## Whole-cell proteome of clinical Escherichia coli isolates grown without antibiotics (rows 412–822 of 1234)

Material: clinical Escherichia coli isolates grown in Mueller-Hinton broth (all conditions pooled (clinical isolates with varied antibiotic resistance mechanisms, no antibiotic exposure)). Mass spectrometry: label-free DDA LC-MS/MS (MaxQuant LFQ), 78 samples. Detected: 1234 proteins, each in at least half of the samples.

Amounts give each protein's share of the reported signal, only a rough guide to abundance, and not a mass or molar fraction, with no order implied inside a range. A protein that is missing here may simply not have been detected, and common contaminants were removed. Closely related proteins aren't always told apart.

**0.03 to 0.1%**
CEJHCKJO_00202 – Metalloprotease PmbA
GDGAFJPJ_00042 – Acetyl-coenzyme A carboxylase carboxyl transferase subunit beta
HOMAGLGO_04734 – Phosphoribosylamine--glycine ligase
MDKIONIE_00149 – 5-methylthioadenosine/S-adenosylhomocysteine nucleosidase
MGPNOCHN_02694 – 2,3-cyclic-nucleotide 2-phosphodiesterase/3-nucleotidase
NBFEBOLO_02255 – Copper-exporting P-type ATPase
NBFEBOLO_03082 – Peptidase E
NBFEBOLO_03916 – Glycerophosphodiester phosphodiesterase, periplasmic
NDKOGNOP_03514 – Membrane protein insertase YidC
OKDCKLBA_01008 – Periplasmic serine endoprotease DegP
OKDCKLBA_01584 – Multidrug resistance protein MdtE
OKDCKLBA_03937 – Quinone reductase
PFBPECIA_02454 – Anaerobic ribonucleoside-triphosphate reductase
PFBPECIA_03671 – Spermidine/putrescine-binding periplasmic protein
PFBPECIA_04581 – hypothetical protein
PNPLODAB_00312 – putative L,D-transpeptidase YbiS
PNPLODAB_00830 – Phosphoheptose isomerase
PNPLODAB_01779 – Pyrimidine/purine nucleotide 5-monophosphate nucleosidase
PNPLODAB_02295 – LPS-assembly protein LptD
PNPLODAB_02703 – Glycine--tRNA ligase alpha subunit
PNPLODAB_02753 – putative protein YibN
PNPLODAB_02758 – L-threonine 3-dehydrogenase
PNPLODAB_03469 – Respiratory nitrate reductase 1 beta chain
PNPLODAB_03779 – hypothetical protein
PNPLODAB_04561 – hypothetical protein

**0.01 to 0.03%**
BABGFMBJ_02122 – putative lipoprotein YiaD
BDBEODDP_03821 – Bifunctional aspartokinase/homoserine dehydrogenase 1
BFNDCOEE_00111 – hypothetical protein
BFNDCOEE_01363 – Long-chain fatty acid transport protein
CEJHCKJO_04151 – hypothetical protein
CKAKOHDH_01043 – 1,4-alpha-glucan branching enzyme GlgB
CKAKOHDH_01222 – Serine acetyltransferase
DEDMECEF_03036 – Multiphosphoryl transfer protein
ECEBCKND_04730 – Lipoprotein YlpA
EOCOBPMN_00295 – hypothetical protein
EOCOBPMN_00445 – L-glyceraldehyde 3-phosphate reductase
EOCOBPMN_02181 – Potassium-transporting ATPase ATP-binding subunit
EOCOBPMN_04183 – Protein UshA
FFHEABBD_02160 – PTS system N-acetylglucosamine-specific EIICBA component
FHHODMHO_01349 – Fe/S biogenesis protein NfuA
FKDCCENF_02703 – UDP-N-acetylmuramate--L-alanyl-gamma-D-glutamyl-meso-2,6-diaminoheptandioate ligase
FKDCCENF_03445 – Exoribonuclease 2
GDGAFJPJ_01731 – GMP reductase
GDGAFJPJ_03195 – hypothetical protein
HMIIFDGB_01828 – Quinone oxidoreductase 1
HMIIFDGB_02703 – Bifunctional protein GlmU
HOMAGLGO_00033 – Chaperone protein HscA
HOMAGLGO_03099 – Molybdopterin molybdenumtransferase
IIPAOFGN_03765 – D-lactate dehydrogenase
JBBMELNE_01667 – putative L,D-transpeptidase YnhG
JBBMELNE_02979 – Glutamate decarboxylase alpha
JBBMELNE_04116 – Asparagine synthetase B [glutamine-hydrolyzing]
JCJOCBMM_01193 – Protein ElaB
JCJOCBMM_02597 – N-acetylglucosamine-6-phosphate deacetylase
JCJOCBMM_03225 – UDP-N-acetylglucosamine 1-carboxyvinyltransferase
JCJOCBMM_03414 – Chaperone protein DnaJ
JEEKBHCJ_02636 – Orotate phosphoribosyltransferase
JEMBJNCM_01753 – Murein hydrolase activator NlpD
JEMBJNCM_02642 – Protein YhgF
JIOIMHAJ_02558 – Tryptophan synthase alpha chain
JLHPLACJ_00426 – Carbamoyl-phosphate synthase small chain
JLHPLACJ_01447 – ABC transporter periplasmic-binding protein YtfQ
JLHPLACJ_03066 – ATP-dependent RNA helicase RhlB
JLHPLACJ_03089 – Protein HemY
JLHPLACJ_03579 – putative dimethyl sulfoxide reductase chain YnfF
JLHPLACJ_03697 – Anaerobic dimethyl sulfoxide reductase chain B
KFGCNKFC_03111 – Tryptophanase
KFGCNKFC_04217 – Glyceraldehyde-3-phosphate dehydrogenase
KGMELFOP_00073 – Glucans biosynthesis protein G
KGMELFOP_02385 – Isoaspartyl dipeptidase
KJLMEHHG_04557 – Outer membrane lipoprotein RcsF
LKDNNJHI_02017 – Elongation factor 4
MCCOJDHE_02081 – putative phospholipid-binding protein MlaC
MCCOJDHE_02245 – Pyruvate-flavodoxin oxidoreductase
MCCOJDHE_03255 – Signal recognition particle receptor FtsY
MCCOJDHE_03551 – Formate dehydrogenase-O major subunit
MDKIONIE_02375 – NADH dehydrogenase
MDKIONIE_03869 – Transcriptional repressor MprA
MFDHIIPA_02951 – Cytochrome bo(3) ubiquinol oxidase subunit 2
MFDHIIPA_04230 – Putative acyl-CoA thioester hydrolase YbhC
MGFGECDL_00080 – Protein YdgA
MGFGECDL_01848 – Hydrogenase-1 small chain
MGFGECDL_02300 – Formate dehydrogenase, nitrate-inducible, iron-sulfur subunit
MGPNOCHN_00093 – Multidrug efflux pump subunit AcrB
MGPNOCHN_01119 – Riboflavin synthase
MGPNOCHN_02296 – Thymidine phosphorylase
MGPNOCHN_03288 – Vitamin B12 transporter BtuB
MGPNOCHN_04089 – Maltose/maltodextrin import ATP-binding protein MalK
MGPNOCHN_04440 – D-serine dehydratase
NBFEBOLO_00546 – Dihydroorotase
NBFEBOLO_00793 – Carbamoyl dehydratase HypE
NBFEBOLO_01454 – NAD(P) transhydrogenase subunit alpha
NBFEBOLO_02057 – Gamma-glutamyl phosphate reductase
NBFEBOLO_02808 – Periplasmic pH-dependent serine endoprotease DegQ
NBFEBOLO_03152 – Acetyl-coenzyme A synthetase
NBFEBOLO_03335 – Maltodextrin phosphorylase
NBFEBOLO_03995 – Erythronate-4-phosphate dehydrogenase
NBFEBOLO_04365 – Polysialic acid transport protein KpsD
NBFEBOLO_04391 – Malate synthase G
NBFEBOLO_04651 – Cysteine--tRNA ligase
NDKOGNOP_00545 – Transketolase 2
NDKOGNOP_00926 – Aldo-keto reductase IolS
NDKOGNOP_01108 – putative protein YccU
NDKOGNOP_01949 – putative oxidoreductase YhhX
NDKOGNOP_01977 – Zinc/cadmium/lead-transporting P-type ATPase
NDKOGNOP_02301 – Xaa-Pro aminopeptidase
NDKOGNOP_02311 – tRNA-modifying protein YgfZ
NDKOGNOP_03376 – PTS system mannitol-specific EIICBA component
NDKOGNOP_03421 – hypothetical protein
NDKOGNOP_03587 – USG-1 protein
NDKOGNOP_03638 – Aldehyde dehydrogenase B
NDKOGNOP_04154 – NAD-dependent malic enzyme
NDKOGNOP_04237 – 6-phosphogluconate dehydrogenase, decarboxylating
OFFKKPFB_00141 – Amidophosphoribosyltransferase
OFFKKPFB_00748 – Formate-dependent phosphoribosylglycinamide formyltransferase
OFFKKPFB_00763 – putative transcriptional regulatory protein YebC
OFFKKPFB_00847 – Formate dehydrogenase, nitrate-inducible, major subunit
OFFKKPFB_00987 – Phage shock protein A
OFFKKPFB_01246 – putative lipoprotein YbjP
OFFKKPFB_02023 – Phosphoglucosamine mutase
OFFKKPFB_02076 – 2-hydroxy-3-oxopropionate reductase
OFFKKPFB_02375 – 4-aminobutyrate aminotransferase GabT
OFFKKPFB_02442 – Hydrogenase maturation factor HypB
OFFKKPFB_03130 – Endolytic peptidoglycan transglycosylase RlpA
OFFKKPFB_03149 – Pyrimidine-specific ribonucleoside hydrolase RihA
OFFKKPFB_03371 – Phospho-2-dehydro-3-deoxyheptonate aldolase, Phe-sensitive
OFFKKPFB_03740 – Cytosine deaminase
OFFKKPFB_04175 – Maltose-binding periplasmic protein
OGBIEJAG_01117 – PEP-dependent dihydroxyacetone kinase, dihydroxyacetone-binding subunit DhaK
OGBIEJAG_01675 – Glutathione synthetase
OGBIEJAG_01783 – Hydroxycarboxylate dehydrogenase B
OGBIEJAG_01880 – Pyruvate formate-lyase 1-activating enzyme
OGBIEJAG_03151 – Xanthine phosphoribosyltransferase
OGBIEJAG_04572 – Methionyl-tRNA formyltransferase
OKDCKLBA_00687 – Glutamate/aspartate import solute-binding protein
OKDCKLBA_01206 – Uronate isomerase
OKDCKLBA_01420 – Cell division protein DamX
OKDCKLBA_01748 – Protein/nucleic acid deglycase 1
OKDCKLBA_02181 – Cell division protein ZipA
OKDCKLBA_02824 – Pyridoxine/pyridoxamine 5-phosphate oxidase
OKDCKLBA_03535 – Putative NAD(P)H nitroreductase YdjA
OKDCKLBA_04049 – Outer membrane protein assembly factor BamB
OKDCKLBA_04050
PFBPECIA_00082 – Arginine--tRNA ligase
PFBPECIA_00146 – L-serine dehydratase 1
PFBPECIA_00181 – Peptide methionine sulfoxide reductase MsrB
PFBPECIA_00218 – NH(3)-dependent NAD(+) synthetase
PFBPECIA_00219 – Osmotically-inducible putative lipoprotein OsmE
PFBPECIA_00643 – Glucokinase
PFBPECIA_00655 – D-methionine-binding lipoprotein MetQ
PFBPECIA_00717 – 3-methyl-2-oxobutanoate hydroxymethyltransferase
PFBPECIA_00726 – Hypoxanthine phosphoribosyltransferase
PFBPECIA_00877 – Transaldolase
PFBPECIA_01099 – putative quinol monooxygenase YgiN
PFBPECIA_01231 – Aldehyde reductase YahK
PFBPECIA_01322 – L-serine dehydratase TdcG
PFBPECIA_01785 – hypothetical protein
PFBPECIA_01894 – UTP--glucose-1-phosphate uridylyltransferase
PFBPECIA_02135 – Peptide chain release factor RF3
PFBPECIA_02529 – 3-hydroxydecanoyl-[acyl-carrier-protein] dehydratase
PFBPECIA_02538 – Dihydroorotate dehydrogenase (quinone)
PFBPECIA_02850 – putative lipoprotein YbjP
PFBPECIA_03032 – Transcriptional regulatory protein CpxR
PFBPECIA_03515 – Branched-chain-amino-acid aminotransferase
PFBPECIA_03947 – D-amino acid dehydrogenase
PFBPECIA_04639 – Negative modulator of initiation of replication
PFBPECIA_04771 – Isocitrate lyase
PFBPECIA_04838 – Protein translocase subunit SecD
PNPLODAB_00020 – Transcriptional regulatory protein PhoP
PNPLODAB_00049 – PTS system glucose-specific EIICB component
PNPLODAB_00182 – Ribosome modulation factor
PNPLODAB_00199 – Outer membrane protein F
PNPLODAB_00210 – 3-deoxy-manno-octulosonate cytidylyltransferase
PNPLODAB_00234 – Outer-membrane lipoprotein carrier protein
PNPLODAB_00236 – Leucine-responsive regulatory protein
PNPLODAB_00241 – Translation initiation factor IF-1
PNPLODAB_00398 – Cytochrome bd-I ubiquinol oxidase subunit 2
PNPLODAB_00418 – GTP cyclohydrolase 1 type 2
PNPLODAB_00474 – hypothetical protein
PNPLODAB_00486 – hypothetical protein
PNPLODAB_00488 – Lipoyl synthase
PNPLODAB_00586 – putative protein YbbN
PNPLODAB_00589 – Protein QmcA
PNPLODAB_00614 – Nucleoid-associated protein YbaB
PNPLODAB_00631 – putative lipoprotein YbaY
PNPLODAB_00650 – hypothetical protein
PNPLODAB_00668 – Transcription antitermination protein NusB
PNPLODAB_00673 – Nucleoside-specific channel-forming protein Tsx
PNPLODAB_00677 – Sec translocon accessory complex subunit YajC
PNPLODAB_00697 – Pyrroline-5-carboxylate reductase
PNPLODAB_00711 – Delta-aminolevulinic acid dehydratase
PNPLODAB_00722 – S-(hydroxymethyl)glutathione dehydrogenase
PNPLODAB_00789 – Inner membrane protein YagU
PNPLODAB_00885 – L-cystine-binding protein FliY
PNPLODAB_00897 – hypothetical protein
PNPLODAB_00966 – putative protein YebV
PNPLODAB_00975 – Transcriptional regulator KdgR
PNPLODAB_00982 – PTS system mannose-specific EIID component
PNPLODAB_00984 – PTS system mannose-specific EIIAB component
PNPLODAB_01077 – 50S ribosomal protein L20
PNPLODAB_01150 – Transcriptional regulator SlyA
PNPLODAB_01190 – NAD(P) transhydrogenase subunit beta
PNPLODAB_01199 – ATP-dependent dethiobiotin synthetase BioD 1
PNPLODAB_01276 – Biotin carboxyl carrier protein of acetyl-CoA carboxylase
PNPLODAB_01285 – Metalloprotease TldD
PNPLODAB_01320 – Lipopolysaccharide export system ATP-binding protein LptB
PNPLODAB_01352 – Transcription termination/antitermination protein NusA
PNPLODAB_01354 – 30S ribosome-binding factor
PNPLODAB_01371 – Osmotically-inducible protein Y
PNPLODAB_01461 – 3,4-dihydroxy-2-butanone 4-phosphate synthase
PNPLODAB_01602 – putative Fe(2+)-trafficking protein
PNPLODAB_01655 – hypothetical protein
PNPLODAB_01660 – Glycine cleavage system H protein
PNPLODAB_01662 – 6-phospho-beta-glucosidase BglA
PNPLODAB_01672 – Peptide chain release factor RF2
PNPLODAB_01691 – Acetylornithine deacetylase
PNPLODAB_01770 – L-fucose mutarotase
PNPLODAB_01848 – Hydrogenase-4 component A
PNPLODAB_01884 – Glutamate--cysteine ligase
PNPLODAB_01966 – Iron-sulfur cluster carrier protein
PNPLODAB_02039 – Nucleoid-associated protein YejK
PNPLODAB_02135 – NADH-quinone oxidoreductase subunit B
PNPLODAB_02149 – Phosphodiesterase YfcE
PNPLODAB_02158 – Histidine-binding periplasmic protein
PNPLODAB_02212 – Osmotically-inducible protein Y
PNPLODAB_02294 – Chaperone SurA
PNPLODAB_02319 – Catabolite repressor/activator
PNPLODAB_02324 – UDP-N-acetylmuramoyl-L-alanyl-D-glutamate--2,6-diaminopimelate ligase
PNPLODAB_02333 – Cell division protein FtsA
PNPLODAB_02367 – Carbonic anhydrase 2
PNPLODAB_02374 – Pantothenate synthetase
PNPLODAB_02397 – Iron-sulfur cluster insertion protein ErpA
PNPLODAB_02407 – Methionine aminopeptidase
PNPLODAB_02410 – Uridylate kinase
PNPLODAB_02421 – Acyl-[acyl-carrier-protein]--UDP-N-acetylglucosamine O-acyltransferase
PNPLODAB_02430 – hypothetical protein
PNPLODAB_02450 – CDP-diacylglycerol--serine O-phosphatidyltransferase
PNPLODAB_02459 – ATP-dependent RNA helicase SrmB
PNPLODAB_02497 – Inositol-1-monophosphatase
PNPLODAB_02501 – Iron-sulfur cluster assembly scaffold protein IscU
PNPLODAB_02514 – Cytoskeleton protein RodZ
PNPLODAB_02738 – Mannitol-1-phosphate 5-dehydrogenase
PNPLODAB_02740 – hypothetical protein
PNPLODAB_02750 – Glycerol-3-phosphate dehydrogenase
PNPLODAB_02752 – Glutaredoxin 3
PNPLODAB_02754 – 2,3-bisphosphoglycerate-independent phosphoglycerate mutase
PNPLODAB_02782 – Ribonuclease PH
PNPLODAB_02787 – Guanylate kinase
PNPLODAB_02831 – Small heat shock protein IbpA
PNPLODAB_02906 – Ribulose-phosphate 3-epimerase
PNPLODAB_02909 – 3-dehydroquinate synthase
PNPLODAB_02910 – Shikimate kinase 1
PNPLODAB_02959 – Glycogen synthase
PNPLODAB_03005 – hypothetical protein
PNPLODAB_03025 – hypothetical protein
PNPLODAB_03028 – Low-affinity inorganic phosphate transporter 1
PNPLODAB_03098 – Glycerol-3-phosphate acyltransferase
PNPLODAB_03158 – Formate dehydrogenase H
PNPLODAB_03203 – Anaerobic C4-dicarboxylate transporter DcuB
PNPLODAB_03279 – Aspartate carbamoyltransferase regulatory chain
PNPLODAB_03300 – Peptide methionine sulfoxide reductase MsrA
PNPLODAB_03389 – Anaerobic C4-dicarboxylate transporter DcuA
PNPLODAB_03412 – Cell division topological specificity factor
PNPLODAB_03462 – Protein YchN
PNPLODAB_03464 – Nitrate/nitrite response regulator protein NarL
PNPLODAB_03475 – Formyltetrahydrofolate deformylase
PNPLODAB_03549 – putative protein YciO
PNPLODAB_03555 – Protein YciN
PNPLODAB_03556 – DNA topoisomerase 1
PNPLODAB_03567 – Osmotically-inducible lipoprotein B
PNPLODAB_03590 – Thiosulfate sulfurtransferase PspE
PNPLODAB_03648 – Ketol-acid reductoisomerase (NADP(+))
PNPLODAB_03730 – Ubiquinone/menaquinone biosynthesis C-methyltransferase UbiE
PNPLODAB_03733 – Sec-independent protein translocase protein TatA
PNPLODAB_03860 – Hydrogen peroxide-inducible genes activator
PNPLODAB_03898 – Regulator of ribonuclease activity A
PNPLODAB_03904 – Universal stress protein D
PNPLODAB_03932 – Formate dehydrogenase-O iron-sulfur subunit
PNPLODAB_04046 – Pyruvate/proton symporter BtsT
PNPLODAB_04152 – hypothetical protein
PNPLODAB_04157 – hypothetical protein
PNPLODAB_04249 – 50S ribosomal protein L23
PNPLODAB_04281 – Peptide deformylase
PNPLODAB_04306 – ATP synthase subunit a
PNPLODAB_04386 – Protein YihD
PNPLODAB_04388 – Thiol:disulfide interchange protein DsbA
PNPLODAB_04393 – putative GTP-binding protein EngB
PNPLODAB_04481 – Signal recognition particle protein
PNPLODAB_04495 – Outer membrane protein assembly factor BamD

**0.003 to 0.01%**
BDBEODDP_00489 – Formate hydrogenlyase subunit 7
ELGGPMEP_00427 – Arabinose 5-phosphate isomerase GutQ
GFGBHCPP_00795 – tRNA modification GTPase MnmE
HMIIFDGB_01173 – Galactoside O-acetyltransferase
HMIIFDGB_02215 – Protein YhjJ
HMIIFDGB_02316 – putative protein YhhA
HMIIFDGB_04298 – Toxin-antitoxin biofilm protein TabA
HOMAGLGO_01387 – Cell division ATP-binding protein FtsE
HOMAGLGO_03689 – Dipeptidyl carboxypeptidase
IDNDDBOJ_00436 – Cytochrome bo(3) ubiquinol oxidase subunit 1
JAPEBFAC_01260 – DNA mismatch repair protein MutS
JAPEBFAC_01997 – Dihydropteroate synthase
JBBMELNE_00049 – putative protein YjbR
JBBMELNE_03226 – Phosphoethanolamine transferase EptC
JEEKBHCJ_00128 – tRNA pseudouridine synthase D
JIOIMHAJ_00525 – Bifunctional glutathionylspermidine synthetase/amidase
JLHPLACJ_00898 – LPS-assembly lipoprotein LptE
JLHPLACJ_02290 – Fructose-1,6-bisphosphatase 1 class 2
JLHPLACJ_04317 – Protein tas
KGMELFOP_01223 – NADP-specific glutamate dehydrogenase
KGMELFOP_01291 – Tail-specific protease
KGMELFOP_03751 – Protein FdhE
KJLMEHHG_00778 – Xaa-Pro aminopeptidase
LKDNNJHI_02838 – Glyoxylate/hydroxypyruvate reductase B
MCCOJDHE_00221 – 50S ribosomal protein L3 glutamine methyltransferase
MCCOJDHE_02495 – Phosphate-binding protein PstS
MCCOJDHE_02992 – Ribosomal RNA small subunit methyltransferase C
MDKIONIE_02041 – Thiosulfate-binding protein
MGFGECDL_03342 – putative protein YjjI
MGPNOCHN_01583 – NAD-dependent dihydropyrimidine dehydrogenase subunit PreT
MGPNOCHN_01808 – Penicillin-binding protein activator LpoA
NBFEBOLO_00188 – Cell division coordinator CpoB
NBFEBOLO_03025 – DNA ligase
NBFEBOLO_04211 – Porphobilinogen deaminase
NDKOGNOP_00781 – UDP-N-acetylglucosamine--N-acetylmuramyl-(pentapeptide) pyrophosphoryl-undecaprenol N-acetylglucosamine transferase
NDKOGNOP_01289 – Putative acyl-CoA dehydrogenase AidB
NDKOGNOP_01435 – Protein YiiM
NDKOGNOP_01486 – hypothetical protein
NDKOGNOP_02048 – Phenylalanine--tRNA ligase beta subunit
OACBGGFD_03223 – Peptidyl-tRNA hydrolase
OFFKKPFB_00919 – Pyridoxine 4-dehydrogenase
OFFKKPFB_01418 – Protein rof
OFFKKPFB_01516 – UDP-N-acetylmuramoylalanine--D-glutamate ligase
OFFKKPFB_02964 – Coenzyme A biosynthesis bifunctional protein CoaBC
OFFKKPFB_03280 – PTS system fructose-specific EIIBBC component
OGBIEJAG_00446 – Glyoxalase ElbB
OGBIEJAG_00823 – FKBP-type 22 kDa peptidyl-prolyl cis-trans isomerase
OGBIEJAG_01940 – Chromosome partition protein MukB
OGBIEJAG_03304 – Chaperone protein FimC
OKDCKLBA_01401 – Peptidyl-prolyl cis-trans isomerase A
OKDCKLBA_04491 – hypothetical protein
PFBPECIA_00299 – HTH-type transcriptional repressor PurR
PFBPECIA_00512 – Histidine-binding periplasmic protein
PFBPECIA_00731 – S-adenosylmethionine decarboxylase proenzyme
PFBPECIA_01393 – Octaprenyl diphosphate synthase
PFBPECIA_02379 – GTP pyrophosphokinase
PFBPECIA_02783 – hypothetical protein
PFBPECIA_02880 – Ribosomal protein S12 methylthiotransferase RimO
PFBPECIA_03028 – Superoxide dismutase
PFBPECIA_03380 – hypothetical protein
PFBPECIA_03502 – ECA polysaccharide chain length modulation protein
PFBPECIA_04229 – Phosphatidylserine decarboxylase proenzyme
PFBPECIA_04529 – hypothetical protein
PFBPECIA_04876 – Right origin-binding protein
PNPLODAB_00017 – tRNA-specific 2-thiouridylase MnmA
PNPLODAB_00030 – NAD-dependent protein deacylase
PNPLODAB_00045 – Penicillin-binding protein activator LpoB
PNPLODAB_00172 – Methylglyoxal synthase
PNPLODAB_00218 – Cytidylate kinase
PNPLODAB_00311 – putative ABC transporter ATP-binding protein YbiT
PNPLODAB_00335 – hypothetical protein
PNPLODAB_00453 – Ribonucleotide monophosphatase NagD
PNPLODAB_00463 – tRNA-2-methylthio-N(6)-dimethylallyladenosine synthase
PNPLODAB_00555 – Bifunctional protein FolD protein
PNPLODAB_00562 – N5-carboxyaminoimidazole ribonucleotide mutase
PNPLODAB_00616 – Adenine phosphoribosyltransferase
PNPLODAB_00649 – DNA-binding transcriptional regulator BolA
PNPLODAB_00660 – Protein/nucleic acid deglycase 3
PNPLODAB_00664 – 1-deoxy-D-xylulose-5-phosphate synthase
PNPLODAB_00701 – Anti-adapter protein IraP
PNPLODAB_00812 – Glutamate 5-kinase
PNPLODAB_00973 – Protease HtpX
PNPLODAB_01013 – MltA-interacting protein
PNPLODAB_01145 – Oxidoreductase YdhF
PNPLODAB_01156 – Pyridoxal kinase PdxY
PNPLODAB_01338
PNPLODAB_01439 – G/U mismatch-specific DNA glycosylase
PNPLODAB_01652 – D-3-phosphoglycerate dehydrogenase
PNPLODAB_01654 – Cell division protein ZapA
PNPLODAB_01904 – putative protein YgaM
PNPLODAB_01986 – Beta-glucosidase BoGH3B
PNPLODAB_02020 – Tagatose-6-phosphate kinase
PNPLODAB_02024 – Elongation factor P-like protein
PNPLODAB_02062 – Ecotin
PNPLODAB_02070 – Transcriptional regulatory protein RcsB
PNPLODAB_02133 – NADH-quinone oxidoreductase subunit E
PNPLODAB_02148 – putative Nudix hydrolase YfcD
PNPLODAB_02298 – RNA polymerase-associated protein RapA
PNPLODAB_02321 – Ribosomal RNA small subunit methyltransferase H
PNPLODAB_02362 – Polyamine aminopropyltransferase
PNPLODAB_02468 – Ribonuclease 3
PNPLODAB_02483 – Nitrogen regulatory protein P-II 1
PNPLODAB_02498 – tRNA (cytidine/uridine-2-O-)-methyltransferase TrmJ
PNPLODAB_02505 – 2Fe-2S ferredoxin
PNPLODAB_02688 – Periplasmic dipeptide transport protein
PNPLODAB_02760 – ADP-L-glycero-D-manno-heptose-6-epimerase
PNPLODAB_02841 – Sugar phosphatase YidA
PNPLODAB_02891 – Nitrite reductase
PNPLODAB_02921 – 33 kDa chaperonin
PNPLODAB_03082 – Lysine-sensitive aspartokinase 3
PNPLODAB_03129 – UvrABC system protein A
PNPLODAB_03188 – hypothetical protein
PNPLODAB_03278 – Aspartate carbamoyltransferase catalytic subunit
PNPLODAB_03289 – hypothetical protein
PNPLODAB_03345 – 23S rRNA (guanosine-2-O-)-methyltransferase RlmB
PNPLODAB_03351 – Modulator of FtsH protease HflK
PNPLODAB_03416 – Inhibitor of g-type lysozyme
PNPLODAB_03613 – Periplasmic murein peptide-binding protein
PNPLODAB_03842 – Protein YeeZ
PNPLODAB_03889 – Met repressor
PNPLODAB_04113 – putative transcriptional regulatory protein YeeN
PNPLODAB_04459 – Uroporphyrinogen decarboxylase